Homo sapiens H2BC26 Histone H2B type 3-B (entries 1 to 154 of 308)

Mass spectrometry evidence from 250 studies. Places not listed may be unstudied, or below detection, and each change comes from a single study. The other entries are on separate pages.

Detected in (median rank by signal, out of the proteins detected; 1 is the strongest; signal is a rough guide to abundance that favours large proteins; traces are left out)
- DAOY cells; no. 1 of 7000 (1 study)
- MelJuSo cells; no. 1 of 6700 (1 study)
- Merkel cell carcinoma xenograft tumor (Homo sapiens with Mus musculus); no. 3 of 11000 (1 study)
- OVCAR-8 cells; no. 5 of 6000 (1 study)
- gastric cancer cell lines; no. 6 of 7500 (1 study)
- SiHa cells (Homo sapiens with Human papillomavirus type 16); no. 7 of 3900 (1 study)
- pancreatic β-like cell spheroids; no. 6 of 2400 (1 study)
- skin tumor; no. 11 of 6500 (1 study)
- MAST109 cells; no. 13 of 8700 (1 study)
- KCNR cells; no. 13 of 8700 (1 study)
- Mast97 cells; no. 15 of 8700 (1 study)
- ovary; no. 11 of 3600 (2 studies, 2 to 20)
- LS174T cells; no. 16 of 6000 (1 study)
- OPM-2 cells; no. 19 of 8100 (1 study)
- intermediate monocytes; no. 14 of 4100 (1 study)
- LP-1 cells; no. 28 of 8100 (1 study)
- endometrium; no. 23 of 4000 (1 study)
- SEM cells; no. 36 of 8100 (1 study)
- HSC-6 cells; no. 24 of 3200 (1 study)
- tonsil; no. 29 of 2200 (1 study)
- IGROV1 cells; no. 45 of 5200 (1 study)
- A549 cells (Homo sapiens with Influenza A virus); no. 59 of 8800 (2 studies, 9 to 110)
- MFM223 and MDA-MB-231 cells; no. 53 of 6900 (1 study)
- HEK293 Flp-In cells; no. 59 of 8400 (1 study)
- seminal vesicle; no. 29 of 1800 (1 study)
- glioma stem cells; no. 58 of 7000 (1 study)
- bile duct; no. 21 of 880 (1 study)
- HCT-15 cells; no. 57 of 5900 (2 studies, 1 to 110)
- ES-2 cells; no. 57 of 4800 (1 study)
- OVSAHO cells; no. 59 of 5000 (1 study)
- anus; no. 44 of 2600 (1 study)
- kidney cortex; no. 31 of 960 (1 study)
- SCC-25 cells; no. 60 of 3300 (1 study)
- appendix; no. 48 of 2000 (1 study)
- NIH:OVCAR-3 cells; no. 76 of 4900 (1 study)
- medulla oblongata; no. 59 of 2900 (1 study)
- CD4+ CAR-T cells; no. 88 of 5100 (1 study)
- Capan-2 cells; no. 91 of 4900 (1 study)
- cardiac microtissues; no. 77 of 2800 (1 study)
- intrahepatic cholangiocarcinoma cell lines; no. 78 of 2700 (1 study)
- C-33 A cells; no. 58 of 1400 (1 study)
- occipital cortex; no. 100 of 3800 (1 study)
- Jurkat cells; no. 120 of 5600 (7 studies, 2 to 1400)
- MIA PaCa-2 cells; no. 120 of 5000 (6 studies, 10 to 960)
- CD8+ CAR-T cells; no. 140 of 6400 (1 study)
- A2780 cells; no. 140 of 6100 (2 studies, 39 to 230)
- HPAF-II cells; no. 120 of 4900 (1 study)
- articular cartilage; no. 110 of 3800 (2 studies, 4 to 210)
- colon organoids; no. 150 of 7500 (1 study)
- semen; no. 80 of 1800 (1 study)
- IMR-90 cells; no. 170 of 8100 (1 study)
- iPSC-derived microglia; no. 160 of 6700 (2 studies, 4 to 310)
- JHOC-5 cells; no. 140 of 5100 (1 study)
- thyroid; no. 92 of 2000 (2 studies, 39 to 140)
- brainstem; no. 130 of 4000 (1 study)
- melanoma; no. 160 of 6100 (2 studies, 56 to 270)
- BJ-5ta cells; no. 170 of 6400 (1 study)
- CaOV3 cells; no. 160 of 5000 (1 study)
- KURAMOCHI cells; no. 160 of 5100 (1 study)
- MEG-01 cells; no. 200 of 7400 (1 study)
- iPSC-derived astrocytes (Homo sapiens with JC polyomavirus); no. 200 of 7600 (1 study)
- QBI-293 cells; no. 200 of 7000 (1 study)
- cardiac organoids; no. 150 of 3400 (1 study)
- jejunum; no. 34 of 160 (1 study)
- MCF7-TR cells; no. 150 of 3100 (1 study)
- SiHa cells; no. 100 of 1400 (1 study)
- NCI-H660 cells; no. 280 of 9500 (1 study)
- placenta; no. 150 of 2500 (1 study)
- breast; no. 200 of 3500 (2 studies, 29 to 370)
- PC-3 cells; no. 300 of 6900 (3 studies, 16 to 1200)
- HPNE cells; no. 190 of 2600 (2 studies, 82 to 300)
- lymph node; no. 170 of 2000 (1 study)
- SH-SY5Y cells; no. 360 of 8700 (5 studies, 7 to 1300)
- skin mast cells; no. 210 of 2900 (1 study)
- 22Rv1 cells; no. 270 of 4900 (5 studies, 11 to 1500)
- myocardium; no. 210 of 2800 (1 study)
- H441 cells; no. 350 of 7600 (1 study)
- A375R cells; no. 300 of 5600 (1 study)
- SW620 cells; no. 350 of 7200 (2 studies, 5 to 700)
- medulloblastoma; no. 380 of 7700 (2 studies, 8 to 760)
- surgical drain fluid; no. 180 of 1700 (1 study)
- transplanted colon organoids; no. 310 of 4700 (1 study)
- adipose tissue mast cells; no. 260 of 3000 (1 study)
- stratum corneum; no. 290 of 3500 (1 study)
- THP-1 macrophages; no. 280 of 3200 (5 studies, 6 to 4400)
- retina; no. 350 of 4100 (2 studies, 15 to 680)
- articular cartilage middle zone; no. 59 of 110 (1 study)
- ARPE-19 cells; no. 470 of 6600 (2 studies, 110 to 830)
- exocrine pancreas; no. 460 of 5800 (2 studies, 130 to 790)
- anterior lens capsule; no. 450 of 5500 (1 study)
- craniopharyngioma; no. 480 of 5300 (1 study)
- H460 cells; no. 550 of 6500 (1 study)
- articular cartilage deep zone; no. 68 of 99 (1 study)
- articular cartilage superficial zone; no. 77 of 120 (1 study)
- colon goblet cells; no. 590 of 6800 (1 study)
- colorectal cancer organoids; no. 580 of 6400 (1 study)
- HAP1 cells; no. 690 of 7100 (4 studies, 24 to 2000)
- exocrine pancreas parenchyma; no. 650 of 5900 (1 study)
- frontal cortex; no. 620 of 5300 (2 studies, 55 to 1200)
- medulloblastoma tumor; no. 790 of 8300 (1 study)
- Hs 578T cells; no. 670 of 5800 (1 study)
- OCI cells; no. 500 of 2900 (1 study)
- glomeruli; no. 180 of 320 (2 studies, 79 to 280)
- ovarian carcinoma; no. 670 of 4400 (1 study)
- OCI-AML3 cells; no. 560 of 2900 (1 study)
- midbrain organoids; no. 830 of 6300 (1 study)
- fibroblastic foci; no. 560 of 2700 (1 study)
- lung adenocarcinoma cells; no. 910 of 7100 (2 studies, 58 to 1800)
- LNCaP cells; no. 880 of 6600 (3 studies, 530 to 2300)
- honeycomb cyst airway; no. 670 of 3500 (1 study)
- small airway; no. 590 of 2600 (1 study)
- synovial membrane; no. 1000 of 7000 (1 study)
- adrenal gland; no. 920 of 5600 (2 studies, 25 to 1800)
- Huh7 cells (Homo sapiens with MERS coronavirus); no. 1000 of 6900 (1 study)
- DU145 cells; no. 1000 of 6200 (2 studies, 130 to 1900)
- MSTO-211H spheroids; no. 250 of 360 (1 study)
- MOLT-4 cells; no. 930 of 5000 (1 study)
- A549-ACE2 cells; no. 940 of 5100 (1 study)
- alveoli; no. 510 of 1400 (1 study)
- A549-ACE2 cells (Homo sapiens with Severe acute respiratory syndrome coronavirus 2); no. 1000 of 5200 (1 study)
- stool microbiome (microbial community with Homo sapiens); no. 380 of 720 (1 study)
- prefrontal cortex; no. 1300 of 8500 (1 study)
- epithelium overlying fibroblastic foci; no. 720 of 2500 (1 study)
- MD55A3 cells; no. 1300 of 7700 (1 study)
- AMO-1 cells; no. 740 of 2600 (1 study)
- HaCaT cells; no. 940 of 4100 (2 studies, 670 to 1200)
- Ishikawa cells; no. 1300 of 6800 (1 study)
- pancreatic stroma; no. 1100 of 5300 (1 study)
- PSN1 cells; no. 1500 of 8900 (1 study)
- HaCaT cells (Homo sapiens with Human alphaherpesvirus 1); no. 1300 of 5800 (1 study)
- T2 cells; no. 1200 of 4700 (1 study)
- skull; no. 980 of 3300 (1 study)
- esophagus; no. 1300 of 5900 (2 studies, 47 to 2600)
- pancreatic cancer cells; no. 1400 of 6300 (1 study)
- drain fluid; no. 670 of 1500 (1 study)
- U1 cells (Homo sapiens with Human immunodeficiency virus 1); no. 1400 of 6400 (1 study)
- pheochromocytoma cells; no. 1100 of 3600 (1 study)
- pancreatic islets; no. 1400 of 5800 (2 studies, 47 to 2700)
- liver microtissues; no. 660 of 1300 (1 study)
- A673 cells; no. 1500 of 6300 (1 study)
- SK-MEL-28 cells; no. 1000 of 3100 (1 study)
- SK-MEL-2 cells; no. 1600 of 6600 (1 study)
- trophoblast stem cells; no. 1300 of 4400 (1 study)
- small intestine epithelium; no. 580 of 890 (1 study)
- breast cell lines; no. 950 of 2300 (1 study)
- differentiated neural progenitor cells; no. 1500 of 5900 (1 study)
- hESC-derived organoids; no. 1700 of 7200 (1 study)
- Calu-3 cells; no. 1700 of 7400 (1 study)
- N/TERT-1 keratinocytes; no. 1700 of 6900 (1 study)
- luminal progenitor cells; no. 1600 of 5800 (1 study)
- LPS141 cells; no. 1700 of 6600 (1 study)
- temporal cortex; no. 1400 of 4300 (1 study)
- HFFF2 cells; no. 1800 of 6700 (1 study)
- skin; no. 1500 of 4400 (2 studies, 1400 to 1700)